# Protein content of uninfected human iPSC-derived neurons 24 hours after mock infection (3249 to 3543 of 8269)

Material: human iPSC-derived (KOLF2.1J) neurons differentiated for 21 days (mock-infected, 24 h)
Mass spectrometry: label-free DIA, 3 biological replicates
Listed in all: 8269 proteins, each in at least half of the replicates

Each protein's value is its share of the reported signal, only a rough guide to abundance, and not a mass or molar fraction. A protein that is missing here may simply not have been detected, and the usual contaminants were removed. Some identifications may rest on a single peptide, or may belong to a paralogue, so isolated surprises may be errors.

rank	gene name	abundance (ppm)	detected in
3249	PSME4	24	3/3
3250	MT-CYB	24	3/3
3251	TPMT	24	3/3
3252	NT5C3A	24	3/3
3253	PRPF3	24	3/3
3254	SERINC3	24	3/3
3255	GBF1	24	3/3
3256	SH2B1	24	3/3
3257	PDCL	24	3/3
3258	ESYT2	24	3/3
3259	ALG2	24	3/3
3260	DHX29	24	3/3
3261	ACVR2A/ACVR2B	24	3/3
3262	ELP3	23	3/3
3263	ATP6AP2	23	3/3
3264	CFDP1	23	3/3
3265	SH3BP4	23	3/3
3266	SEC61G	23	3/3
3267	DMXL1	23	3/3
3268	ZC3H7B	23	3/3
3269	SELENOI	23	3/3
3270	VCAN	23	3/3
3271	OGFR	23	3/3
3272	CTSL	23	3/3
3273	CCDC51	23	3/3
3274	AKAP9	23	3/3
3275	EML6	23	3/3
3276	ASCC3	23	3/3
3277	RIMBP2	23	3/3
3278	GCH1	23	3/3
3279	CETN2	23	3/3
3280	CDK11B/CDK11A	23	3/3
3281	GBA2	23	3/3
3282	PAK4	23	3/3
3283	MACROD2	23	3/3
3284	MOB2	23	3/3
3285	DHRS7B	23	3/3
3286	PPP3R1	23	3/3
3287	SLC12A6	23	3/3
3288	RRS1	23	3/3
3289	GYG2	23	3/3
3290	COLGALT1	23	3/3
3291	ARHGEF18	23	3/3
3292	MCM7	23	3/3
3293	AGO1	23	3/3
3294	SPTLC1	23	3/3
3295	HAX1	23	3/3
3296	M6PR	23	3/3
3297	MAPKAPK5	23	3/3
3298	UPF3B	23	3/3
3299	UAP1	23	3/3
3300	RUFY1	23	3/3
3301	SELENOW	23	3/3
3302	SPG21	23	3/3
3303	ILKAP	23	3/3
3304	PLCB4	23	3/3
3305	PLRG1	23	3/3
3306	PRRC2B	23	3/3
3307	ABLIM2	23	3/3
3308	PMM2	23	3/3
3309	MRPS18A	23	3/3
3310	TMSB15B/TMSB15A	23	3/3
3311	PPP1R8	23	3/3
3312	PEX5	23	3/3
3313	DPF2/DPF1/KAT6B/…	23	3/3
3314	TECPR1	23	3/3
3315	ATG2B	23	3/3
3316	TERF2IP	23	3/3
3317	STX5	23	3/3
3318	STK38	23	3/3
3319	DHX57	23	3/3
3320	EMC4	23	3/3
3321	MON2	23	3/3
3322	RDH13	23	3/3
3323	CASKIN1	23	3/3
3324	TSC22D2	23	3/3
3325	NTNG2	23	3/3
3326	HIKESHI	23	3/3
3327	COMTD1	23	3/3
3328	NUP133	23	3/3
3329	MCM4	23	3/3
3330	GTF3C5	23	3/3
3331	NT5C3B	23	3/3
3332	RANBP3	23	3/3
3333	ATRX	23	3/3
3334	BDH1	23	3/3
3335	ALDH16A1	23	3/3
3336	MRPL48	23	3/3
3337	SIRT3	23	3/3
3338	BRD3	23	3/3
3339	APIP	23	3/3
3340	RNF2	23	3/3
3341	IGSF8	22	3/3
3342	DNMT3A	22	3/3
3343	TMEM87A	22	3/3
3344	SV2B	22	3/3
3345	MCM3	22	3/3
3346	EARS2	22	3/3
3347	SUMF2	22	3/3
3348	MTOR	22	3/3
3349	OPCML	22	3/3
3350	RAF1	22	3/3
3351	SIPA1L2	22	3/3
3352	FBXL15	22	3/3
3353	VASP	22	3/3
3354	RPS6KA1	22	3/3
3355	RBM5	22	3/3
3356	SLC25A23	22	3/3
3357	SNF8	22	3/3
3358	TTC7B	22	3/3
3359	TMTC4	22	3/3
3360	PAAF1	22	3/3
3361	TMEM201	22	3/3
3362	POFUT1	22	3/3
3363	PSMG1	22	3/3
3364	TTC28	22	3/3
3365	GFOD2	22	3/3
3366	ALS2	22	3/3
3367	ERC2	22	3/3
3368	NUP214	22	3/3
3369	PLEKHA8	22	3/3
3370	UBE4A	22	3/3
3371	POLB	22	3/3
3372	ARID1B	22	3/3
3373	GATM	22	3/3
3374	ACSL6	22	3/3
3375	EGLN1	22	3/3
3376	AGPAT5	22	3/3
3377	DNAJC9	22	3/3
3378	PCDHA2/PCDHA5	22	3/3
3379	HLCS	22	3/3
3380	RGS12	22	3/3
3381	SCAPER	22	3/3
3382	TARS2	22	3/3
3383	MYCBP2	22	3/3
3384	ELOVL4	22	3/3
3385	ARHGAP32	22	3/3
3386	FRG1	22	3/3
3387	MOB3A	22	3/3
3388	EHBP1	22	3/3
3389	CERT1	22	3/3
3390	CPSF2	22	3/3
3391	SOS2/SOS1	22	3/3
3392	TXNDC12	22	3/3
3393	ZFPL1	22	3/3
3394	ATP2B3	22	3/3
3395	PIGT	22	3/3
3396	LRCH2	22	3/3
3397	CLVS1	22	3/3
3398	RPS4Y1	22	3/3
3399	GEMIN5	22	3/3
3400	RABL2A/RABL2B	22	3/3
3401	LMF1	22	3/3
3402	ARL4C	22	3/3
3403	UBE2R2/CDC34	22	3/3
3404	TFB1M	22	3/3
3405	CHMP1B	22	3/3
3406	CAND2	22	3/3
3407	GRAMD1A	22	3/3
3408	UBE2E1	22	3/3
3409	CDC23	22	3/3
3410	EPN1	22	3/3
3411	CPVL	22	3/3
3412	MAT1A	22	2/3
3413	PTPN12	22	3/3
3414	COG2	22	3/3
3415	PFKFB4	22	3/3
3416	TLCD3B	22	3/3
3417	GOSR2	22	3/3
3418	ZNF706	22	3/3
3419	EPHA6/EPHA5/EPHA3	22	3/3
3420	VMP1	22	3/3
3421	RPAP3	22	3/3
3422	ASCC2	22	3/3
3423	CELSR3	22	3/3
3424	LNPEP	22	3/3
3425	TMEM128	22	3/3
3426	ABHD11	22	3/3
3427	KGD4	22	3/3
3428	MEMO1	22	3/3
3429	RBBP7	22	3/3
3430	ASH2L	22	3/3
3431	CLNS1A	22	3/3
3432	MT-ND6	22	3/3
3433	NELFE	22	3/3
3434	KAZN	22	3/3
3435	MAGED4	22	3/3
3436	GNB5	22	3/3
3437	EXOSC10	22	3/3
3438	RAB24	22	3/3
3439	ABCD1	21	3/3
3440	GAN	21	3/3
3441	WDR11	21	3/3
3442	SRRM1	21	3/3
3443	CHERP	21	3/3
3444	FLNB	21	3/3
3445	SLTM	21	3/3
3446	SMARCE1	21	3/3
3447	PURA	21	3/3
3448	IFT25	21	3/3
3449	TOR1A	21	3/3
3450	ISCA1	21	3/3
3451	EPB41L2	21	3/3
3452	ZC3H4	21	3/3
3453	SMG8	21	3/3
3454	UBQLN4	21	3/3
3455	CCDC127	21	3/3
3456	WDR6	21	3/3
3457	ZZEF1	21	3/3
3458	PIK3CA	21	3/3
3459	STAM	21	3/3
3460	TPRG1L	21	3/3
3461	SLC35A4	21	3/3
3462	FAT3	21	3/3
3463	NUP50	21	3/3
3464	FOXRED1	21	3/3
3465	LRRC4	21	3/3
3466	ARPC1B	21	3/3
3467	ZW10	21	3/3
3468	WASH6P/WASH4P/WASH2P/…	21	3/3
3469	SMPD3	21	3/3
3470	SERPINB1	21	3/3
3471	COMMD2	21	3/3
3472	CRNKL1	21	3/3
3473	MCCC1	21	3/3
3474	ABCD3	21	3/3
3475	SEMA3D	21	3/3
3476	NCBP3	21	3/3
3477	OSBPL5	21	3/3
3478	CREG1	21	3/3
3479	ASL	21	3/3
3480	SLC38A2	21	3/3
3481	PNPLA6	21	3/3
3482	PAM	21	3/3
3483	ANAPC4	21	3/3
3484	GNL3	21	3/3
3485	CLDND1	21	3/3
3486	NDUFS6	21	3/3
3487	NELFCD	21	3/3
3488	ECEL1	21	3/3
3489	BRD4	21	3/3
3490	ANKZF1	21	3/3
3491	AIG1	21	3/3
3492	SRPK1	21	3/3
3493	FAM98A	21	3/3
3494	VAV2	21	3/3
3495	LACTB	21	3/3
3496	VPS41	21	3/3
3497	PSMD9	21	3/3
3498	POLR2H	21	3/3
3499	LONRF2	21	3/3
3500	BRCC3	21	3/3
3501	ARFGEF2	21	3/3
3502	TMEM245	21	3/3
3503	CLIP3	21	3/3
3504	WNK3	21	3/3
3505	SLC25A10	21	3/3
3506	CTNNA1	21	3/3
3507	TRAPPC12	21	3/3
3508	YTHDC1	21	3/3
3509	COASY	21	3/3
3510	ATE1	21	3/3
3511	ZYX	21	3/3
3512	RASGRP2	21	3/3
3513	CSNK1G1	21	3/3
3514	TSNAX	21	3/3
3515	UNC119	21	3/3
3516	DACH1	21	3/3
3517	HLA-G	21	3/3
3518	TBC1D15	21	3/3
3519	HEATR1	21	3/3
3520	LGALS8	21	3/3
3521	NFS1	21	3/3
3522	STARD3NL	21	3/3
3523	MPC1	21	3/3
3524	MDN1	21	3/3
3525	RBM15	21	3/3
3526	NUP37	21	3/3
3527	ADSS1	21	3/3
3528	LETMD1	21	3/3
3529	FOCAD	21	3/3
3530	TRAPPC11	21	3/3
3531	ANOS1	21	3/3
3532	GPR89A/GPR89B	20	3/3
3533	KIF1B	20	3/3
3534	TRUB1	20	3/3
3535	TRIR	20	3/3
3536	PAF1	20	3/3
3537	B4GALNT1	20	3/3
3538	RB1CC1	20	3/3
3539	RAD50	20	3/3
3540	RETSAT	20	3/3
3541	QRICH1	20	3/3
3542	NADK2	20	3/3
3543	RFC4	20	3/3